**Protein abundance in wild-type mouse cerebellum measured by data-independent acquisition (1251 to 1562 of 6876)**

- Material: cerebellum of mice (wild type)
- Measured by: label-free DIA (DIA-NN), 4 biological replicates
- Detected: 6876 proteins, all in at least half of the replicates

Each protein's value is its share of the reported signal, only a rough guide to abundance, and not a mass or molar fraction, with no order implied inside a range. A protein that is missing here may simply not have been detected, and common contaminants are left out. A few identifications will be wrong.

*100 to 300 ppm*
- AP2-associated protein kinase 1 (Aak1) [Q3UHJ0]
- Lysophosphatidylserine lipase ABHD12 (Abhd12) [Q99LR1]
- 1-acyl-sn-glycerol-3-phosphate acyltransferase gamma (Agpat3) [Q9D517]
- Cytosolic iron-sulfur assembly component 3 (Ciao3) [Q7TMW6]
- Cold shock domain-containing protein E1 (Csde1) [Q91W50]
- Serine/threonine-protein kinase DCLK1 (Dclk1) [Q9JLM8]
- Dolichyl-diphosphooligosaccharide--protein glycosyltransferase 48 kDa subunit (Ddost) [O54734]
- Eukaryotic translation initiation factor 4E (Eif4e) [P63073]
- Eukaryotic translation initiation factor 5 (Eif5) [P59325]
- Erlin-2 (Erlin2) [Q8BFZ9]
- Protein FAM98B (Fam98b) [Q80VD1]
- Phenylalanine--tRNA ligase alpha subunit (Farsa) [Q8C0C7]
- Monoglyceride lipase (Mgll) [O35678]
- Cleavage and polyadenylation specificity factor subunit 5 (Nudt21) [Q9CQF3]
- Nucleoporin 205 (Nup205) [A0A0J9YUD5]
- Protein piccolo (Pclo) [Q9QYX7]
- Guanine nucleotide-exchange factor SEC12 (Preb) [Q9WUQ2]
- Ras-related protein Rab-4A (Rab4a) [P56371]
- Septin-2 (Septin2) [P42208]
- Neutral amino acid transporter A (Slc1a4) [O35874]
- Tropomyosin beta chain (Tpm2) [P58774]
- Regulator of nonsense transcripts 1 (Upf1) [Q9EPU0]

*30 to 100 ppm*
- Acetoacetyl-CoA synthetase (Aacs) [Q9D2R0]
- Actin-binding LIM protein 1 (Ablim1) [Q8K4G5]
- Isobutyryl-CoA dehydrogenase, mitochondrial (Acad8) [Q9D7B6]
- Very long-chain specific acyl-CoA dehydrogenase, mitochondrial (Acadvl) [P50544]
- Acrosin-binding protein (Acrbp) [Q3V140]
- Medium-chain acyl-CoA ligase ACSF2, mitochondrial (Acsf2) [Q8VCW8]
- Disintegrin and metalloproteinase domain-containing protein 23 (Adam23) [Q9R1V7]
- Acireductone dioxygenase (Adi1) [Q99JT9]
- ADP-ribosylhydrolase ARH1 (Adprh) [P54923]
- Mitochondrial inner membrane m-AAA protease component AFG3L2 (Afg3l2) [Q8JZQ2]
- AH receptor-interacting protein (Aip) [O08915]
- Adenylate kinase 2, mitochondrial (Ak2) [Q9WTP6]
- A-kinase anchor protein 12 (Akap12) [Q9WTQ5]
- 1,5-anhydro-D-fructose reductase (Akr1e2) [Q9DCT1]
- Aflatoxin B1 aldehyde reductase member 2 (Akr7a2) [Q8CG76]
- Delta-aminolevulinic acid dehydratase (Alad) [P10518]
- 4-trimethylaminobutyraldehyde dehydrogenase (Aldh9a1) [Q9JLJ2]
- Annexin A7 (Anxa7) [Q07076]
- Adipocyte plasma membrane-associated protein (Apmap) [Q9D7N9]
- Adenine phosphoribosyltransferase (Aprt) [P08030]
- Aquaporin-4 (Aqp4) [P55088]
- Coatomer subunit delta (Arcn1) [Q5XJY5]
- Rho GTPase-activating protein 26 (Arhgap26) [Q6ZQ82]
- ADP-ribosylation factor-like protein 3 (Arl3) [Q9WUL7]
- Actin-related protein 2/3 complex subunit 5-like protein (Arpc5l) [Q9D898]
- cAMP-regulated phosphoprotein 19 (Arpp19) [P56212]
- Arf-GAP with SH3 domain, ANK repeat and PH domain-containing protein 1 (Asap1) [Q9QWY8]
- Bifunctional purine biosynthesis protein ATIC (Atic) [Q9CWJ9]
- Plasma membrane calcium-transporting ATPase 4 (Atp2b4) [Q6Q477]
- Ataxin-2-like protein (Atxn2l) [Q7TQH0]
- Large proline-rich protein BAG6 (Bag6) [Q9Z1R2]
- B-cell receptor-associated protein 31 (Bcap31) [Q61335]
- Flavin reductase (NADPH) (Blvrb) [Q923D2]
- BolA-like protein 2 (Bola2) [Q8BGS2]
- 3'(2'),5'-bisphosphate nucleotidase 1 (Bpnt1) [Q9Z0S1]
- Mitotic checkpoint protein BUB3 (Bub3) [Q9WVA3]
- Voltage-dependent calcium channel subunit alpha-2/delta-1 (Cacna2d1) [O08532]
- Voltage-dependent L-type calcium channel subunit beta-4 (Cacnb4) [Q8R0S4]
- Voltage-dependent calcium channel gamma-2 subunit (Cacng2) [O88602]
- Multifunctional protein CAD (Cad) [B2RQC6]
- Calumenin (Calu) [O35887]
- Calpain small subunit 1 (Capns1) [O88456]
- Caprin-1 (Caprin1) [Q60865]
- Calcium-regulated heat stable protein 1 (Carhsp1) [Q9CR86]
- Peripheral plasma membrane protein CASK (Cask) [O70589]
- Caskin-1 (Caskin1) [Q6P9K8]
- Chromobox protein homolog 5 (Cbx5) [Q61686]
- Cell division cycle 5-like protein (Cdc5l) [Q6A068]
- Cyclin-dependent kinase 5 (Cdk5) [P49615]
- CUGBP Elav-like family member 2 (Celf2) [Q9Z0H4]
- Chromatin target of PRMT1 protein (Chtop) [Q9CY57]
- Chloride intracellular channel protein 1 (Clic1) [Q9Z1Q5]
- Clathrin interactor 1 (Clint1) [Q99KN9]
- Clavesin-1 (Clvs1) [Q9D4C9]
- Catechol O-methyltransferase domain-containing protein 1 (Comtd1) [Q8BIG7]
- Coatomer subunit beta (Copb1) [Q9JIF7]
- Coatomer subunit epsilon (Cope) [O89079]
- Coatomer subunit gamma-2 (Copg2) [Q9QXK3]
- COP9 signalosome complex subunit 2 (Cops2) [P61202]
- COP9 signalosome complex subunit 4 (Cops4) [O88544]
- COP9 signalosome complex subunit 8 (Cops8) [Q8VBV7]
- Catenin alpha-2 (Ctnna2) [Q61301]
- Dystroglycan 1 (Dag1) [Q62165]
- Aspartate--tRNA ligase, mitochondrial (Dars2) [Q8BIP0]
- ATP-dependent RNA helicase DDX3X (Ddx3x) [Q62167]
- 2,4-dienoyl-CoA reductase [(3E)-enoyl-CoA-producing], mitochondrial (Decr1) [Q9CQ62]
- Disco-interacting protein 2 homolog B (Dip2b) [Q3UH60]
- Auxilin (Dnajc6) [Q80TZ3]
- Dipeptidyl peptidase 3 (Dpp3) [Q99KK7]
- Dr1-associated corepressor (Drap1) [Q9D6N5]
- Dual specificity protein phosphatase 3 (Dusp3) [Q9D7X3]
- Cytoplasmic dynein 1 light intermediate chain 2 (Dync1li2) [Q6PDL0]
- Dynein light chain roadblock-type 1 (Dynlrb1) [P62627]
- Endothelial differentiation-related factor 1 (Edf1) [Q9JMG1]
- 116 kDa U5 small nuclear ribonucleoprotein component (Eftud2) [O08810]
- EH domain-containing protein 3 (Ehd3) [Q9QXY6]
- Eukaryotic translation initiation factor 1A, X-chromosomal (Eif1ax) [Q8BMJ3]
- Eukaryotic translation initiation factor 3 subunit A (Eif3a) [P23116]
- Eukaryotic translation initiation factor 3 subunit B (Eif3b) [Q8JZQ9]
- Eukaryotic translation initiation factor 3 subunit F (Eif3f) [Q9DCH4]
- Eukaryotic translation initiation factor 3 subunit J-A (Eif3j1/Eif3j2) [Q3UGC7]
- Eukaryotic translation initiation factor 3 subunit L (Eif3l) [Q8QZY1]
- Eukaryotic translation initiation factor 6 (Eif6) [O55135]
- Echinoderm microtubule-associated protein-like 1 (Eml1) [Q05BC3]
- Endonuclease domain-containing 1 protein (Endod1) [Q8C522]
- Alpha-endosulfine (Ensa) [P60840]
- Ergosterol biosynthetic protein 28 homolog (Erg28) [Q9ERY9]
- Endoplasmic reticulum-Golgi intermediate compartment protein 1 (Ergic1) [Q9DC16]
- Ezrin (Ezr) [P26040]
- Protein FAM162A (Fam162a) [Q9D6U8]
- FERM, ARHGEF and pleckstrin domain-containing protein 1 (Farp1) [F8VPU2]
- rRNA 2'-O-methyltransferase fibrillarin (Fbl) [P35550]
- F-box only protein 2 (Fbxo2) [Q80UW2]
- Peptidyl-prolyl cis-trans isomerase FKBP8 (Fkbp8) [O35465]
- Gamma-aminobutyric acid type B receptor subunit 1 (Gabbr1) [Q9WV18]
- Gamma-aminobutyric acid type B receptor subunit 2 (Gabbr2) [Q80T41]
- Gamma-aminobutyric acid receptor subunit beta-2 (Gabrb2) [P63137]
- Growth arrest-specific protein 7 (Gas7) [Q60780]
- Glycerol kinase (Gk) [Q64516]
- GMP synthase [glutamine-hydrolyzing] (Gmps) [Q3THK7]
- Guanine nucleotide-binding protein subunit alpha-13 (Gna13) [P27601]
- Guanine nucleotide-binding protein G(i) subunit alpha-3 (Gnai3) [Q9DC51]
- Guanine nucleotide-binding protein G(z) subunit alpha (Gnaz) [O70443]
- G-protein coupled receptor 37-like 1 (Gpr37l1) [Q99JG2]
- Glutamate receptor 2 (Gria2) [P23819]
- G protein-coupled receptor kinase 3 (Grk3/Grk2) [Q3UYH7]
- Eukaryotic peptide chain release factor GTP-binding subunit ERF3A (Gspt1) [Q8R050]
- General transcription factor II-I (Gtf2i) [Q9ESZ8]
- Guanylate kinase (Guk1) [Q64520]
- Histone H1.3 (H1-3) [P43277]
- Hyaluronan and proteoglycan link protein 1 (Hapln1) [Q9QUP5]
- Histidine--tRNA ligase, cytoplasmic (Hars1) [Q61035]
- Hepatoma-derived growth factor-related protein 2 (Hdgfl2) [Q3UMU9]
- Hepatocyte growth factor-regulated tyrosine kinase substrate (Hgs) [Q99LI8]
- Adenosine 5'-monophosphoramidase HINT2 (Hint2) [Q9D0S9]
- Hydroxymethylglutaryl-CoA lyase, mitochondrial (Hmgcl) [P38060]
- Histamine N-methyltransferase (Hnmt) [Q91VF2]
- Heterogeneous nuclear ribonucleoprotein H2 (Hnrnph2) [P70333]
- Heterogeneous nuclear ribonucleoprotein L-like (Hnrnpll) [Q921F4]
- Heat shock 70 kDa protein 1-like (Hspa1l/Hspa1b/Hspa1a) [P16627]
- Heat shock-related 70 kDa protein 2 (Hspa2) [P17156]
- Isoleucine--tRNA ligase, mitochondrial (Iars2) [Q8BIJ6]
- Isocitrate dehydrogenase [NADP], mitochondrial (Idh2) [P54071]
- Inositol polyphosphate 1-phosphatase (Inpp1) [P49442]
- Importin-7 (Ipo7) [Q9EPL8]
- Lysine--tRNA ligase (Kars1) [Q99MN1]
- Kv channel-interacting protein 4 (Kcnip4) [Q6PHZ8]
- Kinesin-like protein KIF1A (Kif1a) [P33173]
- Kinesin-like protein KIF2A (Kif2a) [P28740]
- Kinesin light chain 2 (Klc2) [O88448]
- GTPase KRas (Kras) [P32883]
- LanC-like protein 2 (Lancl2) [Q9JJK2]
- LETM1 domain-containing protein 1 (Letmd1) [Q924L1]
- Protein ERGIC-53 (Lman1) [Q9D0F3]
- Alpha-2-macroglobulin receptor-associated protein (Lrpap1) [P55302]
- Leucine-rich PPR motif-containing protein, mitochondrial (Lrpprc) [Q6PB66]
- Putative RNA-binding protein Luc7-like 2 (Luc7l2) [Q7TNC4]
- Protein LZIC (Lzic) [Q8K3C3]
- Microtubule-actin cross-linking factor 1, isoforms 1/2/3/4 (Macf1) [Q9QXZ0]
- MAP kinase-activating death domain protein (Madd) [Q80U28]
- Microtubule-associated protein 1 light chain 3 alpha (Map1lc3a) [Q91VR7]
- Dual specificity mitogen-activated protein kinase kinase 4 (Map2k4) [P47809]
- Dual specificity mitogen-activated protein kinase kinase 6 (Map2k6) [P70236]
- MAP6 domain-containing protein 1 (Map6d1) [Q14BB9]
- Methionine adenosyltransferase 2 subunit beta (Mat2b) [Q99LB6]
- Muscleblind-like protein 2 (Mbnl2) [Q8C181]
- LRP chaperone MESD (Mesd) [Q9ERE7]
- Malectin (Mlec) [Q6ZQI3]
- Microtubule cross-linking factor 3 (Mtcl3) [Q6NZL0]
- Mitochondrial fission process protein 1 (Mtfp1) [Q9CRB8]
- NADH-ubiquinone oxidoreductase chain 5 (Mtnd5) [P03921]
- MYG1 exonuclease (Myg1) [Q9JK81]
- NEDD8-activating enzyme E1 regulatory subunit (Nae1) [Q8VBW6]
- Nucleosome assembly protein 1-like 4 (Nap1l4) [Q78ZA7]
- ATP-dependent (S)-NAD(P)H-hydrate dehydratase (Naxd) [Q9CZ42]
- Neurocalcin-delta (Ncald) [Q91X97]
- Neuronal calcium sensor 1 (Ncs1) [Q8BNY6]
- NADH dehydrogenase [ubiquinone] 1 alpha subcomplex subunit 6 (Ndufa6) [Q9CQZ5]
- Nucleoside diphosphate kinase 3 (Nme3) [Q9WV85]
- NAD(P) transhydrogenase, mitochondrial (Nnt) [Q61941]
- Nitric oxide synthase 1 (Nos1) [Q9Z0J4]
- RNA-binding protein Nova-1 (Nova1) [Q9JKN6]
- Neuronal pentraxin-1 (Nptx1) [Q62443]
- Numb-like protein (Numbl) [O08919]
- Osteoclast-stimulating factor 1 (Ostf1) [Q62422]
- Serine/threonine-protein kinase OSR1 (Oxsr1) [Q6P9R2]
- Polyadenylate-binding protein 2 (Pabpn1) [Q8CCS6]
- Phosphofurin acidic cluster sorting protein 1 (Pacs1) [Q8K212]
- Bifunctional 3'-phosphoadenosine 5'-phosphosulfate synthase 1 (Papss1) [Q60967]
- Propionyl-CoA carboxylase beta chain, mitochondrial (Pccb) [Q99MN9]
- PEST proteolytic signal-containing nuclear protein (Pcnp) [Q6P8I4]
- Purkinje cell protein 4-like protein 1 (Pcp4l1) [Q6W8Q3]
- Prenylcysteine oxidase 1-like (Pcyox1l) [Q8C7K6]
- Ethanolamine-phosphate cytidylyltransferase (Pcyt2) [Q922E4]
- Programmed cell death protein 5 (Pdcd5) [P56812]
- Programmed cell death protein 6 (Pdcd6) [P12815]
- Phosphoribosylformylglycinamidine synthase (Pfas) [Q5SUR0]
- Prefoldin subunit 1 (Pfdn1) [Q9CWM4]
- Peptidyl-prolyl cis-trans isomerase NIMA-interacting 1 (Pin1) [Q9QUR7]
- 1-phosphatidylinositol 4,5-bisphosphate phosphodiesterase beta-1 (Plcb1) [Q9Z1B3]
- Pyridoxal phosphate homeostasis protein (Plpbp) [Q9Z2Y8]
- Pyridoxine-5'-phosphate oxidase (Pnpo) [Q91XF0]
- Inorganic pyrophosphatase 2, mitochondrial (Ppa2) [Q91VM9]
- Peptidyl-prolyl cis-trans isomerase-like 1 (Ppil1) [Q9D0W5]
- Protein phosphatase 1H (Ppm1h) [Q3UYC0]
- Serine/threonine-protein phosphatase PP1-gamma catalytic subunit (Ppp1cc) [P63087]
- Protein phosphatase inhibitor 2 (Ppp1r2) [Q9DCL8]
- Serine/threonine-protein phosphatase 2A 55 kDa regulatory subunit B alpha isoform (Ppp2r2a) [Q6P1F6]
- Serine/threonine-protein phosphatase 2A 56 kDa regulatory subunit beta isoform (Ppp2r5b) [Q6PD28]
- Serine/threonine-protein phosphatase 2A 56 kDa regulatory subunit gamma isoform (Ppp2r5c) [Q60996]
- Serine/threonine-protein phosphatase 2A 56 kDa regulatory subunit (Ppp2r5d) [Q7TNL5]
- Serine/threonine-protein phosphatase 5 (Ppp5c) [Q60676]
- Polyglutamine-binding protein 1 (Pqbp1) [Q91VJ5]
- cAMP-dependent protein kinase type II-beta regulatory subunit (Prkar2b) [P31324]
- Protein kinase C beta type (Prkcb) [P68404]
- Major prion protein (Prnp) [P04925]
- Pre-mRNA-processing-splicing factor 8 (Prpf8) [Q99PV0]
- 26S proteasome regulatory subunit 6A (Psmc3) [O88685]
- 26S proteasome non-ATPase regulatory subunit 1 (Psmd1) [Q3TXS7]
- 26S proteasome non-ATPase regulatory subunit 2 (Psmd2) [Q8VDM4]
- Polypyrimidine tract-binding protein 1 (Ptbp1) [P17225]
- Prostaglandin-H2 D-isomerase (Ptgds) [O09114]
- Glycogen phosphorylase, muscle form (Pygm) [Q9WUB3]
- KH domain-containing RNA-binding protein QKI (Qki) [Q9QYS9]
- Ras-related protein Rab-5B (Rab5b) [P61021]
- Rap1 GTPase-activating protein 2 (Rap1gap2) [Q5SVL6]
- Radixin (Rdx) [P26043]
- Regulating synaptic membrane exocytosis protein 1 (Rims1) [Q99NE5]
- Small ribosomal subunit protein uS19 (Rps15) [P62843]
- RuvB-like 1 (Ruvbl1) [P60122]
- RuvB-like 2 (Ruvbl2) [Q9WTM5]
- Protein S100-A13 (S100a13) [P97352]
- Small COPII coat GTPase SAR1A (Sar1a) [P36536]
- Small COPII coat GTPase SAR1B (Sar1b) [Q9CQC9]
- Secretory carrier-associated membrane protein 5 (Scamp5) [Q9JKD3]
- Sodium channel protein type 2 subunit alpha (Scn2a) [B1AWN6]
- Sodium channel regulatory subunit beta-2 (Scn2b) [Q56A07]
- Protein transport protein Sec61 subunit beta (Sec61b) [Q9CQS8]
- SERPINE1 mRNA-binding protein 1 (Serbp1) [Q9CY58]
- Splicing factor 3B subunit 2 (Sf3b2) [Q3UJB0]
- SH3-containing GRB2-like protein 3-interacting protein 1 (Sgip1) [Q8VD37]
- Small glutamine-rich tetratricopeptide repeat-containing protein alpha (Sgta) [Q8BJU0]
- SH3 domain-binding glutamic acid-rich-like protein 3 (Sh3bgrl3) [Q91VW3]
- Endophilin-A2 (Sh3gl1) [Q62419]
- SH3 and multiple ankyrin repeat domains protein 2 (Shank2) [Q80Z38]
- Protein shisa-6 (Shisa6) [Q3UH99]
- S-phase kinase-associated protein 1 (Skp1) [Q9WTX5]
- Vesicular inhibitory amino acid transporter (Slc32a1) [O35633]
- STE20-like serine/threonine-protein kinase (Slk) [O54988]
- Stromal membrane-associated protein 1 (Smap1) [Q91VZ6]
- SWI/SNF complex subunit SMARCC1 (Smarcc1/Smarcc2) [P97496]
- Structural maintenance of chromosomes protein 1A (Smc1a) [Q9CU62]
- U5 small nuclear ribonucleoprotein 200 kDa helicase (Snrnp200) [Q6P4T2]
- Sorting nexin-2 (Snx2) [Q9CWK8]
- SPARC-like protein 1 (Sparcl1) [P70663]
- Sphingosine kinase 2 (Sphk2) [Q9JIA7]
- Serine/arginine repetitive matrix protein 2 (Srrm2) [Q8BTI8]
- Serine and arginine-rich-splicing factor 11 (Srsf11) [E9Q6E5]
- Serine/arginine-rich splicing factor 5 (Srsf5) [O35326]
- Stromal interaction molecule 1 (Stim1) [P70302]
- STE20/SPS1-related proline-alanine-rich protein kinase (Stk39) [Q9Z1W9]
- Striatin-3 (Strn3) [Q9ERG2]
- Protein SGT1 homolog (Sugt1) [Q9CX34]
- Transgelin-2 (Tagln2) [Q9WVA4]
- TBC1 domain family member 10B (Tbc1d10b) [Q8BHL3]
- Tubulin-specific chaperone A (Tbca) [P48428]
- Transcription elongation factor A protein 1 (Tcea1) [P10711]
- Thyroid hormone receptor-associated protein 3 (Thrap3) [Q569Z6]
- Mitochondrial import inner membrane translocase subunit Tim10 (Timm10) [P62073]
- Mitochondrial import inner membrane translocase subunit TIM50 (Timm50) [Q9D880]
- TIP41-like protein (Tiprl) [Q8BH58]
- Transmembrane emp24 domain-containing protein 10 (Tmed10) [Q9D1D4]
- Transmembrane emp24 domain-containing protein 4 (Tmed4) [Q8R1V4]
- Voltage-gated monoatomic cation channel TMEM109 (Tmem109) [Q3UBX0]
- Thioredoxin-related transmembrane protein 4 (Tmx4) [Q8C0L0]
- Toll-interacting protein (Tollip) [Q9QZ06]
- Mitochondrial import receptor subunit TOM40 homolog (Tomm40) [Q9QYA2]
- DNA topoisomerase 2-beta (Top2b) [Q64511]
- Tumor protein D52 (Tpd52) [Q62393]
- Tropomyosin alpha-4 chain (Tpm4) [Q6IRU2]
- Trafficking protein particle complex subunit 3 (Trappc3) [O55013]
- Trafficking protein particle complex subunit 5 (Trappc5) [Q9CQA1]
- Trafficking protein particle complex 8 (Trappc8) [A0A286YCX6]
- Tripartite motif-containing protein 2 (Trim2) [Q9ESN6]
- Tripartite motif-containing protein 3 (Trim3) [Q9R1R2]
- Triple functional domain protein (Trio) [Q0KL02]
- Thyroid hormone receptor interactor 11 (Trip11) [E9Q512]
- Tumor susceptibility gene 101 protein (Tsg101) [Q61187]
- Twinfilin-1 (Twf1) [Q91YR1]
- Thioredoxin domain-containing protein 17 (Txndc17) [Q9CQM5]
- NEDD8-activating enzyme E1 catalytic subunit (Uba3) [Q8C878]
- Ubiquitin-like modifier-activating enzyme 5 (Uba5) [Q8VE47]
- Ubiquitin-conjugating enzyme E2 K (Ube2k) [P61087]
- Ubiquitin-conjugating enzyme E2 variant 2 (Ube2v2) [Q9D2M8]
- Ubiquitin-like protein 5 (Ubl5) [Q9EPV8]
- Ubiquitin-fold modifier-conjugating enzyme 1 (Ufc1) [Q9CR09]
- Cytochrome b-c1 complex subunit 6, mitochondrial (Uqcrh) [P99028]
- Valine--tRNA ligase (Vars1) [Q9Z1Q9]
- Synaptic vesicle membrane protein VAT-1 homolog (Vat1) [Q62465]
- Vacuolar protein-sorting-associated protein 25 (Vps25) [Q9CQ80]
- Actin-binding protein WASF3 (Wasf3) [Q8VHI6]
- WASH complex subunit 2 (Washc2) [Q6PGL7]
- WW domain-binding protein 11 (Wbp11) [Q923D5]
- WD repeat-containing protein 37 (Wdr37) [Q8CBE3]
- WD repeat-containing protein 7 (Wdr7) [Q920I9]
- Xaa-Pro aminopeptidase 1 (Xpnpep1) [Q6P1B1]
- Exportin-1 (Xpo1) [Q6P5F9]
- Y-box-binding protein 1 (Ybx1) [P62960]
- Synaptobrevin homolog YKT6 (Ykt6) [Q9CQW1]
- Zinc finger RNA-binding protein (Zfr) [O88532]